== pnp, Polyribonucleotide nucleotidyltransferase, Mycobacterium tuberculosis ==

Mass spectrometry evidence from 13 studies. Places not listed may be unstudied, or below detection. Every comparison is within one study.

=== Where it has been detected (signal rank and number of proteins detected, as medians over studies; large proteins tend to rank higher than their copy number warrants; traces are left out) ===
  cultured cells | rank 63 of 2000 (11 studies, middle half 36 to 110)

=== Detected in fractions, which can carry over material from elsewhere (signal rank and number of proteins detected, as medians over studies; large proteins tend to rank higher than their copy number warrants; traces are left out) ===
  cultured cells, inner membrane domain | rank 13 of 570 (1 study)
  cultured cells, culture medium | rank 140 of 760 (2 studies, 72 to 200)

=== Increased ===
  Mycobacterium tuberculosis H37Rv cultures in Sauton's medium | zinc-limited vs zinc-replete medium | 2.3x (n=3)